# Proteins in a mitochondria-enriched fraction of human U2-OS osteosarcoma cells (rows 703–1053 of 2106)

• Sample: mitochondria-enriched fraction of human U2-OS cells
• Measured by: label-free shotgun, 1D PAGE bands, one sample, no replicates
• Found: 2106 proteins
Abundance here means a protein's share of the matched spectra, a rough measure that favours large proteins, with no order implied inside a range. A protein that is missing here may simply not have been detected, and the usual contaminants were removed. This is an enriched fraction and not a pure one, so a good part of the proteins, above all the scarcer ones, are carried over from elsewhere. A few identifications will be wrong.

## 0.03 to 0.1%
gene,protein_name
ABAT,"4-aminobutyrate aminotransferase, mitochondrial"
ABHD11,sn-1-specific diacylglycerol lipase ABHD11
ACSL4,Long-chain-fatty-acid--CoA ligase 4
ALDH9A1,4-trimethylaminobutyraldehyde dehydrogenase
ALDOC,Fructose-bisphosphate aldolase C
ANXA5,Annexin A5
ATP1B1,Sodium/potassium-transporting ATPase subunit beta-1
ATPAF1,ATP synthase mitochondrial F1 complex assembly factor 1
CARS1,"Cysteine--tRNA ligase, cytoplasmic"
CCDC124,Coiled-coil domain-containing protein 124
CCDC51,Mitochondrial potassium channel
CHD4,Chromodomain-helicase-DNA-binding protein 4
CNP,"2',3'-cyclic-nucleotide 3'-phosphodiesterase"
COPA,Coatomer subunit alpha
CTNNB1,Catenin beta-1
CTSC,Dipeptidyl peptidase 1
DUT,"Deoxyuridine 5'-triphosphate nucleotidohydrolase, mitochondrial"
DYNC1I2,Cytoplasmic dynein 1 intermediate chain 2
EARS2,"Nondiscriminating glutamyl-tRNA synthetase EARS2, mitochondrial"
EML4,Echinoderm microtubule-associated protein-like 4
ERAL1,"GTPase Era, mitochondrial"
FAHD2A,"Oxaloacetate tautomerase FAHD2A, mitochondrial"
FOXRED1,FAD-dependent oxidoreductase domain-containing protein 1
FUS,RNA-binding protein FUS
FXR1,RNA-binding protein FXR1
GATD3,"Glutamine amidotransferase-like class 1 domain-containing protein 3, mitochondrial"
GNB1,Guanine nucleotide-binding protein G(I)/G(S)/G(T) subunit beta-1
GRHPR,Glyoxylate reductase/hydroxypyruvate reductase
GRPEL1,"GrpE protein homolog 1, mitochondrial"
HNRNPH1,Heterogeneous nuclear ribonucleoprotein H
HSP90AA1,Heat shock protein HSP 90-alpha
HSPB1,Heat shock protein beta-1
ITGB5,Integrin beta-5
LDHB,L-lactate dehydrogenase B chain
LMNB2,Lamin-B2
LRPAP1,Alpha-2-macroglobulin receptor-associated protein
LSG1,Large subunit GTPase 1 homolog
MGST3,"Glutathione S-transferase 3, mitochondrial"
MRPL2,Large ribosomal subunit protein uL2m
MRPL23,Large ribosomal subunit protein uL23m
MRPL24,Large ribosomal subunit protein uL24m
MRPL3,Large ribosomal subunit protein uL3m
MRPL40,Large ribosomal subunit protein mL40
MRPL47,Large ribosomal subunit protein uL29m
MRPL50,Large ribosomal subunit protein mL50
MRPS7,Small ribosomal subunit protein uS7m
MTX2,Metaxin-2
NARS2,Asparaginyl-tRNA synthetase
NCAPH,Condensin complex subunit 2
NFU1,"NFU1 iron-sulfur cluster scaffold homolog, mitochondrial"
NIPSNAP3A,Protein NipSnap homolog 3A
NME4,"Nucleoside diphosphate kinase, mitochondrial"
NPEPPS,Puromycin-sensitive aminopeptidase
NPM1,Nucleophosmin
OGDHL,"2-oxoglutarate dehydrogenase-like, mitochondrial"
OXSM,"3-oxoacyl-[acyl-carrier-protein] synthase, mitochondrial"
PDIA5,Protein disulfide-isomerase A5
PGRMC1,Membrane-associated progesterone receptor component 1
PLCB3,"1-phosphatidylinositol 4,5-bisphosphate phosphodiesterase beta-3"
PLD3,5'-3' exonuclease PLD3
PNPLA4,Patatin-like phospholipase domain-containing protein 4
PNPLA6,Patatin-like phospholipase domain-containing protein 6
RAB34,Ras-related protein Rab-34
RPL10,Large ribosomal subunit protein uL16
RPS18,Small ribosomal subunit protein uS13
SBDS,Ribosome maturation protein SBDS
SPG7,Mitochondrial inner membrane m-AAA protease component paraplegin
STT3B,Dolichyl-diphosphooligosaccharide--protein glycosyltransferase subunit STT3B
TFB2M,"Dimethyladenosine transferase 2, mitochondrial"
TFCP2,Alpha-globin transcription factor CP2
THY1,Thy-1 membrane glycoprotein
TIMM17B,Mitochondrial import inner membrane translocase subunit Tim17-B
TPM1,Tropomyosin alpha-1 chain
TWNK,Twinkle mtDNA helicase
TXNDC12,Thioredoxin domain-containing protein 12
TXNRD2,"Thioredoxin reductase 2, mitochondrial"
UQCRH,"Cytochrome b-c1 complex subunit 6, mitochondrial"
VAPB,Vesicle-associated membrane protein-associated protein B/C
XPNPEP3,Xaa-Pro aminopeptidase 3

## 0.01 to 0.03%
gene_name,protein_name
ABHD12,Lysophosphatidylserine lipase ABHD12
ACAA1,"3-ketoacyl-CoA thiolase, peroxisomal"
ACAD10,Acyl-CoA dehydrogenase family member 10
ACADS,"Short-chain specific acyl-CoA dehydrogenase, mitochondrial"
ACLY,ATP-citrate synthase
ACSF3,"Malonate--CoA ligase ACSF3, mitochondrial"
AKAP1,"A-kinase anchor protein 1, mitochondrial"
ALYREF,THO complex subunit 4
ARF3/ARF1,ADP-ribosylation factor 3
ARF4,ADP-ribosylation factor 4
ARL2,ADP-ribosylation factor-like protein 2
ATAD1,Outer mitochondrial transmembrane helix translocase
ATP2B1,Plasma membrane calcium-transporting ATPase 1
ATP5MG,"ATP synthase F(0) complex subunit g, mitochondrial"
ATP5PF,"ATP synthase peripheral stalk subunit F6, mitochondrial"
ATP6AP1,V-type proton ATPase subunit S1
ATP6V0D1,V-type proton ATPase subunit d 1
ATXN10,Ataxin-10
AZGP1,Zinc-alpha-2-glycoprotein
BAG6,Large proline-rich protein BAG6
BANF1,Barrier-to-autointegration factor
BCAP31,B-cell receptor-associated protein 31
BCKDHB,"2-oxoisovalerate dehydrogenase subunit beta, mitochondrial"
BZW1,eIF5-mimic protein 2
CAD,Multifunctional protein CAD
CANT1,Soluble calcium-activated nucleotidase 1
CAP1,Adenylyl cyclase-associated protein 1
CAPZB,F-actin-capping protein subunit beta
CCT3,T-complex protein 1 subunit gamma
CCT5,T-complex protein 1 subunit epsilon
CD81,CD81 antigen
CDC42,Cell division control protein 42 homolog
CDK1,Cyclin-dependent kinase 1
CHD1L,Chromodomain-helicase-DNA-binding protein 1-like
CLIC1,Chloride intracellular channel protein 1
CLPTM1L,Lipid scramblase CLPTM1L
CNPY2,Protein canopy homolog 2
COPB1,Coatomer subunit beta
COPG1,Coatomer subunit gamma-1
COQ3,"Ubiquinone biosynthesis O-methyltransferase, mitochondrial"
COQ6,"Ubiquinone biosynthesis monooxygenase COQ6, mitochondrial"
COQ9,"Ubiquinone biosynthesis protein COQ9, mitochondrial"
CTSA,Lysosomal protective protein
CUX1,Homeobox protein cut-like 1
CYB5R1,NADH-cytochrome b5 reductase 1
DCXR,L-xylulose reductase
DDB1,DNA damage-binding protein 1
DHODH,"Dihydroorotate dehydrogenase (quinone), mitochondrial"
DHRS1,Dehydrogenase/reductase SDR family member 1
DHRS7,Dehydrogenase/reductase SDR family member 7
DNAJA1,DnaJ homolog subfamily A member 1
DNAJB11,DnaJ homolog subfamily B member 11
DNM2,Dynamin-2
DPM1,Dolichol-phosphate mannosyltransferase subunit 1
DPY19L1,Protein C-mannosyl-transferase DPY19L1
DPYSL2,Dihydropyrimidinase-related protein 2
DRG1,Developmentally-regulated GTP-binding protein 1
DST,Dystonin
DYNC1LI1,Cytoplasmic dynein 1 light intermediate chain 1
ECHDC1,Ethylmalonyl-CoA decarboxylase
ECSIT,"Evolutionarily conserved signaling intermediate in Toll pathway, mitochondrial"
EDF1,Endothelial differentiation-related factor 1
EDIL3,EGF-like repeat and discoidin I-like domain-containing protein 3
EFHD2,EF-hand domain-containing protein D2
EIF2S1,Eukaryotic translation initiation factor 2 subunit 1
EIF2S3,Eukaryotic translation initiation factor 2 subunit 3
EIF4H,Eukaryotic translation initiation factor 4H
ELAC2,Zinc phosphodiesterase ELAC protein 2
EMC3,ER membrane protein complex subunit 3
EMC7,Endoplasmic reticulum membrane protein complex subunit 7
ERLIN2,Erlin-2
ETF1,Eukaryotic peptide chain release factor subunit 1
ETFDH,"Electron transfer flavoprotein-ubiquinone oxidoreductase, mitochondrial"
EXD2,Exonuclease 3'-5' domain-containing protein 2
FAHD1,"Oxaloacetate tautomerase FAHD1, mitochondrial"
FAM3C,Protein FAM3C
FAM98B,Protein FAM98B
FASTKD1,"FAST kinase domain-containing protein 1, mitochondrial"
FRYL,Protein furry homolog-like
GFER,FAD-linked sulfhydryl oxidase ALR
GLB1,Beta-galactosidase
GNPAT,Dihydroxyacetone phosphate acyltransferase
GOLGA2,Golgin subfamily A member 2
GOLGA5,Golgin subfamily A member 5
GOLM1,Golgi membrane protein 1
GPX1,Glutathione peroxidase 1
GSR,"Glutathione reductase, mitochondrial"
GSTK1,Glutathione S-transferase kappa 1
GSTP1,Glutathione S-transferase P
GTPBP6,Putative GTP-binding protein 6
GUSB,Beta-glucuronidase
H1-1,Histone H1.1
H6PD,GDH/6PGL endoplasmic bifunctional protein
HCCS,Holocytochrome c-type synthase
HDLBP,Vigilin
HERC2,E3 ubiquitin-protein ligase HERC2
HINT2,Adenosine 5'-monophosphoramidase HINT2
HK2,Hexokinase-2
HMGB3,High mobility group protein B3
HMOX1,Heme oxygenase 1
HMOX2,Heme oxygenase 2
HMX3,Homeobox protein HMX3
HNRNPC,Heterogeneous nuclear ribonucleoproteins C1/C2
HSD17B12,Very-long-chain 3-oxoacyl-CoA reductase
ILF2,Interleukin enhancer-binding factor 2
IPO9,Importin-9
IQGAP3,Ras GTPase-activating-like protein IQGAP3
ITGA5,Integrin alpha-5
JUP,Junction plakoglobin
KIF2C,Kinesin-like protein KIF2C
LAMTOR1,Ragulator complex protein LAMTOR1
LIMA1,LIM domain and actin-binding protein 1
LMAN2,Vesicular integral-membrane protein VIP36
MAGEB2,Melanoma-associated antigen B2
MAGT1,Dolichyl-diphosphooligosaccharide--protein glycosyltransferase subunit MAGT1
MAN1A2,"Mannosyl-oligosaccharide 1,2-alpha-mannosidase IB"
MAOB,Amine oxidase [flavin-containing] B
MAPRE1,Microtubule-associated protein RP/EB family member 1
MARS2,"Methionine--tRNA ligase, mitochondrial"
MBLAC2,Acyl-coenzyme A thioesterase MBLAC2
MGAT2,"Alpha-1,6-mannosyl-glycoprotein 2-beta-N-acetylglucosaminyltransferase"
MICU2,"Calcium uptake protein 2, mitochondrial"
MKI67,Proliferation marker protein Ki-67
MLEC,Malectin
MRC2,C-type mannose receptor 2
MRPL14,Large ribosomal subunit protein uL14m
MRPL16,Large ribosomal subunit protein uL16m
MRPL20,Large ribosomal subunit protein bL20m
MRPL21,Large ribosomal subunit protein bL21m
MRPL22,Large ribosomal subunit protein uL22m
MRPL41,Large ribosomal subunit protein mL41
MRPL43,Large ribosomal subunit protein mL43
MRPL45,Large ribosomal subunit protein mL45
MRPL58,Large ribosomal subunit protein mL62
MRPL9,Large ribosomal subunit protein bL9m
MRPS10,Small ribosomal subunit protein uS10m
MRPS11,Small ribosomal subunit protein uS11m
MRPS26,Small ribosomal subunit protein mS26
MTX3,Metaxin-3
MYO5A,Unconventional myosin-Va
NACA,"Nascent polypeptide-associated complex subunit alpha, muscle-specific form"
NCEH1,Neutral cholesterol ester hydrolase 1
NDUFA12,NADH dehydrogenase [ubiquinone] 1 alpha subcomplex subunit 12
NDUFA13,NADH dehydrogenase [ubiquinone] 1 alpha subcomplex subunit 13
NDUFAF1,"Complex I intermediate-associated protein 30, mitochondrial"
NDUFAF2,NADH dehydrogenase [ubiquinone] 1 alpha subcomplex assembly factor 2
NDUFAF7,"Protein arginine methyltransferase NDUFAF7, mitochondrial"
NDUFB10,NADH dehydrogenase [ubiquinone] 1 beta subcomplex subunit 10
NDUFB9,NADH dehydrogenase [ubiquinone] 1 beta subcomplex subunit 9
NDUFS8,"NADH dehydrogenase [ubiquinone] iron-sulfur protein 8, mitochondrial"
NENF,Neudesin
NEU1,Sialidase-1
NF1,Neurofibromin
NIT2,Omega-amidase NIT2
NLRX1,NLR family member X1
NONO,Non-POU domain-containing octamer-binding protein
NPC2,NPC intracellular cholesterol transporter 2
NUCB1,Nucleobindin-1
NUMA1,Nuclear mitotic apparatus protein 1
NUP155,Nuclear pore complex protein Nup155
OCIAD2,OCIA domain-containing protein 2
ODR4,Protein odr-4 homolog
OSBPL8,Oxysterol-binding protein-related protein 8
P62158,
PARK7,Parkinson disease protein 7
PARL,"Presenilin-associated rhomboid-like protein, mitochondrial"
PARP14,Protein mono-ADP-ribosyltransferase PARP14
PDK3,"[Pyruvate dehydrogenase (acetyl-transferring)] kinase isozyme 3, mitochondrial"
PDS5B,Sister chromatid cohesion protein PDS5 homolog B
PICALM,Phosphatidylinositol-binding clathrin assembly protein
PIGT,GPI-anchor transamidase component PIGT
PISD,"Phosphatidylserine decarboxylase proenzyme, mitochondrial"
PLBD2,Putative phospholipase B-like 2
PNKD,Probable thioesterase PNKD
PODXL,Podocalyxin
PPP2R1A,Serine/threonine-protein phosphatase 2A 65 kDa regulatory subunit A alpha isoform
PSMA7,Proteasome subunit alpha type-7
QSOX2,Sulfhydryl oxidase 2
RAB11FIP1,Rab11 family-interacting protein 1
RAB18,Ras-related protein Rab-18
RAB31,Ras-related protein Rab-31
RAB32,Ras-related protein Rab-32
RAP1A,Ras-related protein Rap-1A
RCC1L,RCC1-like G exchanging factor-like protein
RDH11,Retinol dehydrogenase 11
RDH14,Retinol dehydrogenase 14
RHOC,Rho-related GTP-binding protein RhoC
RMND1,Required for meiotic nuclear division protein 1 homolog
ROCK2,Rho-associated protein kinase 2
RPL13A,Large ribosomal subunit protein uL13
RPL14,Large ribosomal subunit protein eL14
RPL15,Large ribosomal subunit protein eL15
RPL23,Large ribosomal subunit protein uL14
RPL27A,Large ribosomal subunit protein uL15
RPL30,Large ribosomal subunit protein eL30
RPL31,Large ribosomal subunit protein eL31
RPL32,Large ribosomal subunit protein eL32
RPL38,Large ribosomal subunit protein eL38
RPL5,Large ribosomal subunit protein uL18
RPL8,Large ribosomal subunit protein uL2
RPL9,Large ribosomal subunit protein uL6
RPLP1,Large ribosomal subunit protein P1
RPS2,Small ribosomal subunit protein uS5
RPS25,Small ribosomal subunit protein eS25
RPS3A,Small ribosomal subunit protein eS1
RPS4X,"Small ribosomal subunit protein eS4, X isoform"
RPS6,Small ribosomal subunit protein eS6
RPUSD3,Mitochondrial mRNA pseudouridine synthase RPUSD3
RTCB,RNA-splicing ligase RtcB homolog
RTF2,Replication termination factor 2
RTN4IP1,"NAD(P)H oxidoreductase RTN4IP1, mitochondrial"
RTRAF,"RNA transcription, translation and transport factor protein"
S100A8,Protein S100-A8
SARS1,"Serine--tRNA ligase, cytoplasmic"
SCAMP3,Secretory carrier-associated membrane protein 3
SCO1,"Protein SCO1 homolog, mitochondrial"
SCP2,Sterol carrier protein 2
SEC61A1,Protein transport protein Sec61 subunit alpha isoform 1
SETD9,SET domain-containing protein 9
SGPL1,Sphingosine-1-phosphate lyase 1
SLC25A15,Mitochondrial ornithine transporter 1
SLC25A19,Mitochondrial thiamine pyrophosphate carrier
SLC27A4,Long-chain fatty acid transport protein 4
SMARCA5,SWI/SNF-related matrix-associated actin-dependent regulator of chromatin subfamily A member 5
SNAP23,Synaptosomal-associated protein 23
SPCS2,Signal peptidase complex subunit 2
SPR,Sepiapterin reductase
SPRYD4,SPRY domain-containing protein 4
SRPRB,Signal recognition particle receptor subunit beta
SSR1,Translocon-associated protein subunit alpha
SSR4,Translocon-associated protein subunit delta
STAU1,Double-stranded RNA-binding protein Staufen homolog 1
STX5,Syntaxin-5
STX8,Syntaxin-8
SUMF2,Inactive C-alpha-formylglycine-generating enzyme 2
SUN2,SUN domain-containing protein 2
SUOX,"Sulfite oxidase, mitochondrial"
SYNCRIP,Heterogeneous nuclear ribonucleoprotein Q
SYPL1,Synaptophysin-like protein 1
TDRKH,Tudor and KH domain-containing protein
TECR,Very-long-chain enoyl-CoA reductase
TFB1M,"Dimethyladenosine transferase 1, mitochondrial"
TICAM2/TMED7,TIR domain-containing adapter molecule 2
TIMMDC1,"Complex I assembly factor TIMMDC1, mitochondrial"
TJP1,Tight junction protein 1
TM9SF3,Transmembrane 9 superfamily member 3
TMED4,Transmembrane emp24 domain-containing protein 4
TMED9,Transmembrane emp24 domain-containing protein 9
TMEM214,Transmembrane protein 214
TMTC3,Protein O-mannosyl-transferase TMTC3
TMX2,Thioredoxin-related transmembrane protein 2
TMX3,Protein disulfide-isomerase TMX3
TOR1AIP2,Torsin-1A-interacting protein 2
TPR,Nucleoprotein TPR
TRAM1,Translocating chain-associated membrane protein 1
TRMU,Mitochondrial tRNA-specific 2-thiouridylase 1
TUBG1,Tubulin gamma-1 chain
TXN2,"Thioredoxin, mitochondrial"
U2AF2,Splicing factor U2AF 65 kDa subunit
UACA,Uveal autoantigen with coiled-coil domains and ankyrin repeats
UBAP2L,Ubiquitin-associated protein 2-like
UBTF,Nucleolar transcription factor 1
UGGT2,UDP-glucose:glycoprotein glucosyltransferase 2
UMPS,Uridine 5'-monophosphate synthase
UNC45A,Protein unc-45 homolog A
USO1,General vesicular transport factor p115
VRK1,Serine/threonine-protein kinase VRK1
VRK2,Serine/threonine-protein kinase VRK2
WARS2,"Tryptophan--tRNA ligase, mitochondrial"
WFS1,Wolframin
YES1,Tyrosine-protein kinase Yes
YWHAE,14-3-3 protein epsilon